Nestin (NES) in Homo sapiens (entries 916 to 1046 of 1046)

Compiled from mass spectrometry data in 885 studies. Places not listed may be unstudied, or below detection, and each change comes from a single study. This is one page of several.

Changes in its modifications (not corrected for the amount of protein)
S471 phosphorylation (P48681): advanced heart failure vs non-failing control, in left ventricle myocardium of adult humans: 2.9× higher (n=8)
S471 phosphorylation (P48681): M2a (M-CSF, then IL-4 and IL-13) vs M1 (GM-CSF, then LPS and IFN-γ), in primary human monocyte-derived macrophages differentiated in vitro from blood CD14+ monocytes: 6.5× lower (n=4)
S471 phosphorylation (P48681): 2 µM rosiglitazone vs solvent control, in differentiated human SGBS adipocytes at day 12: 3.2× lower (n=4)
S471 phosphorylation (P48681): 4 days vs 0 min of differentiation, in human pluripotent stem cells differentiating into cerebral organoids: 3.1× higher (n=4)
S471 phosphorylation (P48681): 8 days vs 0 min of differentiation, in human pluripotent stem cells differentiating into cerebral organoids: 3.9× higher (n=4)
S471 phosphorylation (P48681): MRTX1257 (24 h) vs DMSO, in human SW837 colorectal cancer cells: 1.5× lower (n=4)
S475 phosphorylation (P48681): monkeypox virus infection (24 h) vs mock, in human foreskin fibroblast HFF-1 cells: 1.9× higher (n=5)
S487 phosphorylation (P48681): 10% serum (10 min) vs untreated, in human ML-1 cells: 8.1× lower (n=4)
S51 phosphorylation (P48681): 10% serum (10 min) vs untreated, in human ML-1 cells: 2.5× lower (n=4)
S51 phosphorylation (P48681): 4 days vs 0 min of differentiation, in human pluripotent stem cells differentiating into cerebral organoids: 5× higher (n=4)
S51 phosphorylation (P48681): 8 days vs 0 min of differentiation, in human pluripotent stem cells differentiating into cerebral organoids: 6.7× higher (n=4)
S518 phosphorylation (P48681): vvDD-IL2 vaccinia virus infection vs mock, in human PANC-1 pancreatic carcinoma cells: 2× higher (n=4)
S537 phosphorylation (P48681): vvDD-IL2 vaccinia virus infection vs mock, in human PANC-1 pancreatic carcinoma cells: 1.6× higher (n=4)
S548 phosphorylation (ENSP00000357206_p.V130A): BRAF inhibitor-resistant vs sensitive A375 cells, in human A375 melanoma cells: 23× lower (n=3)
S548 phosphorylation (P48681): monkeypox virus infection (12 h) vs mock, in human foreskin fibroblast HFF-1 cells: 3.8× higher (n=5)
S548 phosphorylation (P48681): monkeypox virus infection (24 h) vs mock, in human foreskin fibroblast HFF-1 cells: 9.3× higher (n=5)
S548 phosphorylation (P48681): M2a (M-CSF, then IL-4 and IL-13) vs M1 (GM-CSF, then LPS and IFN-γ), in primary human monocyte-derived macrophages differentiated in vitro from blood CD14+ monocytes: 11× lower (n=4)
S548 phosphorylation (P48681): vvDD-IL2 vaccinia virus infection vs mock, in human PANC-1 pancreatic carcinoma cells: 1.6× higher (n=4)
S548 phosphorylation (P48681): 4 days vs 0 min of differentiation, in human pluripotent stem cells differentiating into cerebral organoids: 3× higher (n=4)
S548 phosphorylation (P48681): 8 days vs 0 min of differentiation, in human pluripotent stem cells differentiating into cerebral organoids: 3.5× higher (n=4)
S548 phosphorylation (P48681): 10 µM L41 (72 h) vs untreated, in human U251 glioblastoma cells: 1.8× lower (n=4)
S556 phosphorylation (P48681): vvDD-IL2 vaccinia virus infection vs mock, in human PANC-1 pancreatic carcinoma cells: 1.9× higher (n=4)
S564 phosphorylation (P48681): LB-100 (4 µM, 12 h) vs untreated, in human SW-480 colorectal adenocarcinoma cells: 2.3× higher (n=4)
S564 phosphorylation (P48681): 10 µM ALGERNON (72 h) vs untreated, in human U251 glioblastoma cells: 1.8× higher (n=4)
S564 phosphorylation (P48681): thapsigargin (1 h) vs DMSO control, in human U2OS cells: 2.2× lower (n=4)
S578 phosphorylation (P48681): monkeypox virus infection (24 h) vs mock, in human foreskin fibroblast HFF-1 cells: 4.7× higher (n=5)
S578 phosphorylation (P48681): vvDD-IL2 vaccinia virus infection vs mock, in human PANC-1 pancreatic carcinoma cells: 3.4× higher (n=4)
S578 phosphorylation (P48681): 10 µM L41 (72 h) vs untreated, in human U251 glioblastoma cells: 2.4× lower (n=4)
S588 phosphorylation (P48681): vvDD-IL2 vaccinia virus infection vs mock, in human PANC-1 pancreatic carcinoma cells: 4.7× higher (n=4)
S627 phosphorylation (P48681): monkeypox virus infection (24 h) vs mock, in human foreskin fibroblast HFF-1 cells: quantified only in MPXV 24 h (n=5)
S680 phosphorylation (ENSP00000357206_p.V130A): BRAF inhibitor-resistant vs sensitive A375 cells, in human A375 melanoma cells: 35× lower (n=3)
S680 phosphorylation (P48681): MRTX1257 (24 h) vs DMSO, in human NCI-H358 lung cancer cells: 3× lower (n=4)
S680 phosphorylation (P48681): MRTX1257 (72 h) vs DMSO, in human NCI-H358 lung cancer cells: 2× lower (n=4)
S680 phosphorylation (P48681): advanced heart failure vs non-failing control, in left ventricle myocardium of adult humans: 2.9× higher (n=8)
S680 phosphorylation (P48681): calcium ionophore-derived EVs (30 min) vs PBS, in human HMEC-1 microvascular endothelial cells: 1.5× lower (n=3)
S680 phosphorylation (P48681): MRTX1257 (24 h) vs DMSO, in human MIA PaCa-2 pancreatic cancer cells: 1.4× lower (n=4)
S680 phosphorylation (P48681): M2a (M-CSF, then IL-4 and IL-13) vs M1 (GM-CSF, then LPS and IFN-γ), in primary human monocyte-derived macrophages differentiated in vitro from blood CD14+ monocytes: 9.4× lower (n=4)
S680 phosphorylation (P48681): vvDD-IL2 vaccinia virus infection vs mock, in human PANC-1 pancreatic carcinoma cells: 1.8× higher (n=4)
S680 phosphorylation (P48681): DYRK1B-SFB overexpression (doxycycline, 36 h) vs DYRK1B control line, in human RPE1 epithelial cells: 1.4× lower (n=2)
S680 phosphorylation (P48681): 2 µM rosiglitazone vs solvent control, in differentiated human SGBS adipocytes at day 12: 2.5× lower (n=4)
S680 phosphorylation (P48681): differentiated adipocytes (solvent) vs preadipocytes, in differentiated human SGBS adipocytes at day 12 vs human SGBS preadipocytes: 2.5× lower (n=4)
S680 phosphorylation (P48681): 4 days vs 0 min of differentiation, in human pluripotent stem cells differentiating into cerebral organoids: 4.8× higher (n=4)
S680 phosphorylation (P48681): 8 days vs 0 min of differentiation, in human pluripotent stem cells differentiating into cerebral organoids: 9.8× higher (n=4)
S680 phosphorylation (P48681): MRTX1257 (24 h) vs DMSO, in human SW837 colorectal cancer cells: 2.3× lower (n=4)
S702 phosphorylation (P48681): monkeypox virus infection (12 h) vs mock, in human foreskin fibroblast HFF-1 cells: 3.2× higher (n=5)
S702 phosphorylation (P48681): monkeypox virus infection (24 h) vs mock, in human foreskin fibroblast HFF-1 cells: 11× higher (n=5)
S702 phosphorylation (P48681): vvDD-IL2 vaccinia virus infection vs mock, in human PANC-1 pancreatic carcinoma cells: 2.3× higher (n=4)
S702 phosphorylation (P48681): 4 days vs 0 min of differentiation, in human pluripotent stem cells differentiating into cerebral organoids: 1.7× higher (n=4)
S702 phosphorylation (P48681): 8 days vs 0 min of differentiation, in human pluripotent stem cells differentiating into cerebral organoids: 1.8× higher (n=4)
S702 phosphorylation (P48681): 10 µM L41 (72 h) vs untreated, in human U251 glioblastoma cells: 2.4× lower (n=4)
S713 phosphorylation (P48681): monkeypox virus infection (24 h) vs mock, in human foreskin fibroblast HFF-1 cells: quantified only in MPXV 24 h (n=5)
S713 phosphorylation (P48681): vvDD-IL2 vaccinia virus infection vs mock, in human PANC-1 pancreatic carcinoma cells: 2.8× higher (n=4)
S713 phosphorylation (P48681): 10 µM KBU2046 (4 h) vs vehicle, in human PC3 prostate cancer cells: 1.5× lower (n=3)
S743 phosphorylation (P48681): vvDD-IL2 vaccinia virus infection vs mock, in human PANC-1 pancreatic carcinoma cells: 2.5× higher (n=4)
S746 phosphorylation (P48681): monkeypox virus infection (24 h) vs mock, in human foreskin fibroblast HFF-1 cells: quantified only in MPXV 24 h (n=5)
S746 phosphorylation (P48681): vvDD-IL2 vaccinia virus infection vs mock, in human PANC-1 pancreatic carcinoma cells: 1.8× higher (n=4)
S746 phosphorylation (P48681): 10 µM KBU2046 (4 h) vs vehicle, in human PC3 prostate cancer cells: 1.3× lower (n=3)
S746 phosphorylation (P48681): DYRK1A(WT)-SFB overexpression vs parental, in human RPE-1 retinal pigment epithelial cells: 1.8× lower (n=4)
S746 phosphorylation (P48681): 8 days vs 0 min of differentiation, in human pluripotent stem cells differentiating into cerebral organoids: 2.3× higher (n=4)
S746 phosphorylation (P48681): LB-100 (4 µM, 12 h) vs untreated, in human SW-480 colorectal adenocarcinoma cells: 1.6× higher (n=4)
S746 phosphorylation (P48681): 10 µM L41 (72 h) vs untreated, in human U251 glioblastoma cells: 2.7× lower (n=4)
S746 phosphorylation (P48681): 10 µM ALGERNON (72 h) vs untreated, in human U251 glioblastoma cells: 2× lower (n=4)
S768 phosphorylation (ENSP00000357206_p.V130A): BRAF inhibitor-resistant vs sensitive A375 cells, in human A375 melanoma cells: 17× lower (n=3)
S768 phosphorylation (P48681): RICTOR shRNA vs scrambled shRNA, both not irradiated, in human ACHN kidney cancer cells with RICTOR shRNA vs human ACHN kidney cancer cells with scrambled shRNA: 11× lower (n=4)
S768 phosphorylation (P48681): RICTOR shRNA vs scrambled shRNA, both after ionizing irradiation, in human ACHN kidney cancer cells with RICTOR shRNA vs human ACHN kidney cancer cells with scrambled shRNA: 10× lower (n=4)
S768 phosphorylation (P48681): advanced heart failure vs non-failing control, in left ventricle myocardium of adult humans: 2.5× higher (n=8)
S768 phosphorylation (P48681): M2a (M-CSF, then IL-4 and IL-13) vs M1 (GM-CSF, then LPS and IFN-γ), in primary human monocyte-derived macrophages differentiated in vitro from blood CD14+ monocytes: 6.2× lower (n=4)
S768 phosphorylation (P48681): 2 µM rosiglitazone vs solvent control, in differentiated human SGBS adipocytes at day 12: 2.9× lower (n=4)
S768 phosphorylation (P48681): differentiated adipocytes (solvent) vs preadipocytes, in differentiated human SGBS adipocytes at day 12 vs human SGBS preadipocytes: 1.7× lower (n=4)
S768 phosphorylation (P48681): 4 days vs 0 min of differentiation, in human pluripotent stem cells differentiating into cerebral organoids: 3.8× higher (n=4)
S768 phosphorylation (P48681): 8 days vs 0 min of differentiation, in human pluripotent stem cells differentiating into cerebral organoids: 4.7× higher (n=4)
S790 phosphorylation (P48681): monkeypox virus infection (24 h) vs mock, in human foreskin fibroblast HFF-1 cells: quantified only in MPXV 24 h (n=5)
S790 phosphorylation (P48681): vvDD-IL2 vaccinia virus infection vs mock, in human PANC-1 pancreatic carcinoma cells: 3.1× higher (n=4)
S790 phosphorylation (P48681): 4 days vs 0 min of differentiation, in human pluripotent stem cells differentiating into cerebral organoids: 2.2× higher (n=4)
S790 phosphorylation (P48681): 8 days vs 0 min of differentiation, in human pluripotent stem cells differentiating into cerebral organoids: 2.1× higher (n=4)
S809 phosphorylation (P48681): vvDD-IL2 vaccinia virus infection vs mock, in human PANC-1 pancreatic carcinoma cells: 1.5× higher (n=4)
S814 phosphorylation (P48681): brigatinib (2.5 µM, 24 h) vs untreated, in human OVCAR-8 ovarian cancer cells: 1.7× lower (n=3)
S814 phosphorylation (P48681): vvDD-IL2 vaccinia virus infection vs mock, in human PANC-1 pancreatic carcinoma cells: 1.5× higher (n=4)
S814 phosphorylation (P48681): LB-100 (4 µM, 12 h) vs untreated, in human SW-480 colorectal adenocarcinoma cells: 1.6× higher (n=4)
S820 phosphorylation (P48681): vvDD-IL2 vaccinia virus infection vs mock, in human PANC-1 pancreatic carcinoma cells: 3.2× higher (n=4)
S828 phosphorylation (P48681): 10% serum (10 min) vs untreated, in human ML-1 cells: 1.8× higher (n=4)
S828 phosphorylation (P48681): vvDD-IL2 vaccinia virus infection vs mock, in human PANC-1 pancreatic carcinoma cells: 1.9× higher (n=4)
S831 phosphorylation (P48681): 10% serum (10 min) vs untreated, in human cardiac myocytes (HCM) in culture: 4.7× higher (n=4)
S831 phosphorylation (P48681): 10% serum (10 min) vs untreated, in human ML-1 cells: 3× higher (n=4)
S831 phosphorylation (P48681): vvDD-IL2 vaccinia virus infection vs mock, in human PANC-1 pancreatic carcinoma cells: 1.4× higher (n=4)
S842 phosphorylation (P48681): 4 days vs 0 min of differentiation, in human pluripotent stem cells differentiating into cerebral organoids: 2.4× higher (n=4)
S842 phosphorylation (P48681): 8 days vs 0 min of differentiation, in human pluripotent stem cells differentiating into cerebral organoids: 5.7× higher (n=4)
S842 phosphorylation (P48681): trametinib (1 µM, 2 h) vs DMSO, in human WM239a melanoma cells stably expressing BRAF V600E: 2.2× lower (n=4)
S891 phosphorylation (P48681): VEGFA (15 min) vs untreated, in human coronary artery endothelial cells in culture: 2.9× higher (n=4)
S891 phosphorylation (P48681): 10% serum (10 min) vs untreated, in human ML-1 cells: 1.9× higher (n=4)
S894 phosphorylation (P48681): 10% serum (10 min) vs untreated, in human cardiac myocytes (HCM) in culture: 2.4× higher (n=4)
S894 phosphorylation (P48681): 10% serum (10 min) vs untreated, in human ML-1 cells: 2.4× higher (n=4)
S905 phosphorylation (P48681): MRTX1257 (24 h) vs DMSO, in human NCI-H358 lung cancer cells: 1.3× lower (n=4)
S905 phosphorylation (P48681): 4 days vs 0 min of differentiation, in human pluripotent stem cells differentiating into cerebral organoids: 3.5× higher (n=4)
S905 phosphorylation (P48681): 8 days vs 0 min of differentiation, in human pluripotent stem cells differentiating into cerebral organoids: 7.3× higher (n=4)
S905 phosphorylation (P48681): 10 µM L41 (72 h) vs untreated, in human U251 glioblastoma cells: 1.6× lower (n=4)
S934 phosphorylation (P48681): monkeypox virus infection (24 h) vs mock, in human foreskin fibroblast HFF-1 cells: 3× higher (n=5)
S934 phosphorylation (P48681): 2 µM rosiglitazone vs solvent control, in differentiated human SGBS adipocytes at day 12: quantified only in solvent (n=4)
S934 phosphorylation (P48681): differentiated adipocytes (solvent) vs preadipocytes, in differentiated human SGBS adipocytes at day 12 vs human SGBS preadipocytes: 2.7× lower (n=4)
S934 phosphorylation (P48681): 4 days vs 0 min of differentiation, in human pluripotent stem cells differentiating into cerebral organoids: 2.7× higher (n=4)
S934 phosphorylation (P48681): 8 days vs 0 min of differentiation, in human pluripotent stem cells differentiating into cerebral organoids: 3.6× higher (n=4)
S945 phosphorylation (P48681): 10% serum (10 min) vs untreated, in human cardiac myocytes (HCM) in culture: 5.4× higher (n=4)
S945 phosphorylation (P48681): monkeypox virus infection (24 h) vs mock, in human foreskin fibroblast HFF-1 cells: quantified only in MPXV 24 h (n=5)
S945 phosphorylation (P48681): vvDD-IL2 vaccinia virus infection vs mock, in human PANC-1 pancreatic carcinoma cells: 4.8× higher (n=4)
S945 phosphorylation (P48681): LY2874455 (100 nM) vs FGF1 (100 ng/ml), in human RMS559 rhabdomyosarcoma cells (FGFR4 V550L): 8× lower (n=3)
S965 phosphorylation (P48681): 4 days vs 0 min of differentiation, in human pluripotent stem cells differentiating into cerebral organoids: 2× higher (n=4)
S965 phosphorylation (P48681): 8 days vs 0 min of differentiation, in human pluripotent stem cells differentiating into cerebral organoids: 2.3× higher (n=4)
T1003 phosphorylation (P48681): 4 days vs 0 min of differentiation, in human pluripotent stem cells differentiating into cerebral organoids: 1.7× higher (n=4)
T315 phosphorylation (P48681): 10% serum (10 min) vs untreated, in human cardiac myocytes (HCM) in culture: 11× lower (n=4)
T315 phosphorylation (P48681): 10% serum (10 min) vs untreated, in human ML-1 cells: 2.1× lower (n=4)
T315 phosphorylation (P48681): vvDD-IL2 vaccinia virus infection vs mock, in human PANC-1 pancreatic carcinoma cells: 1.5× lower (n=4)
T315 phosphorylation (P48681): 4 days vs 0 min of differentiation, in human pluripotent stem cells differentiating into cerebral organoids: 5.5× higher (n=4)
T315 phosphorylation (P48681): 8 days vs 0 min of differentiation, in human pluripotent stem cells differentiating into cerebral organoids: 10× higher (n=4)
T315 phosphorylation (P48681): LB-100 (4 µM, 12 h) vs untreated, in human SW-480 colorectal adenocarcinoma cells: 2× higher (n=4)
T315 phosphorylation (P48681): 10 µM L41 (72 h) vs untreated, in human U251 glioblastoma cells: 1.6× lower (n=4)
T338 phosphorylation (P48681): 10% serum (10 min) vs untreated, in human cardiac myocytes (HCM) in culture: 1.6× lower (n=4)
T338 phosphorylation (P48681): MRTX1257 (24 h) vs DMSO, in human NCI-H358 lung cancer cells: 1.6× lower (n=4)
T338 phosphorylation (P48681): 10% serum (10 min) vs untreated, in human ML-1 cells: 1.7× lower (n=4)
T338 phosphorylation (P48681): differentiated adipocytes (solvent) vs preadipocytes, in differentiated human SGBS adipocytes at day 12 vs human SGBS preadipocytes: 4.9× lower (n=4)
T338 phosphorylation (P48681): 4 days vs 0 min of differentiation, in human pluripotent stem cells differentiating into cerebral organoids: 3× higher (n=4)
T338 phosphorylation (P48681): 8 days vs 0 min of differentiation, in human pluripotent stem cells differentiating into cerebral organoids: 6× higher (n=4)
T338 phosphorylation (P48681): LB-100 (4 µM, 12 h) vs untreated, in human SW-480 colorectal adenocarcinoma cells: 2.4× higher (n=4)
T384 phosphorylation (P48681): 10 µM ALGERNON (72 h) vs untreated, in human U251 glioblastoma cells: 2.2× higher (n=4)
T393 phosphorylation (P48681): 8 days vs 0 min of differentiation, in human pluripotent stem cells differentiating into cerebral organoids: 1.4× higher (n=4)
T567 phosphorylation (P48681): vvDD-IL2 vaccinia virus infection vs mock, in human PANC-1 pancreatic carcinoma cells: 2.7× higher (n=4)
T693 phosphorylation (P48681): vvDD-IL2 vaccinia virus infection vs mock, in human PANC-1 pancreatic carcinoma cells: 3.4× higher (n=4)
T776 phosphorylation (P48681): 4 days vs 0 min of differentiation, in human pluripotent stem cells differentiating into cerebral organoids: 3.5× higher (n=4)
T776 phosphorylation (P48681): 8 days vs 0 min of differentiation, in human pluripotent stem cells differentiating into cerebral organoids: 5× higher (n=4)
T839 and/or S842 phosphorylation (P48681): 2 µM rosiglitazone vs solvent control, in differentiated human SGBS adipocytes at day 12: 2.7× lower (n=4)
T851 phosphorylation (P48681): 10% serum (10 min) vs untreated, in human ML-1 cells: 1.7× lower (n=4)
Y928 phosphorylation (P48681): imatinib vs untreated in K562, in human K562 chronic myeloid leukemia cells and their imatinib-resistant derivative ImR: 3.1× higher (n=4)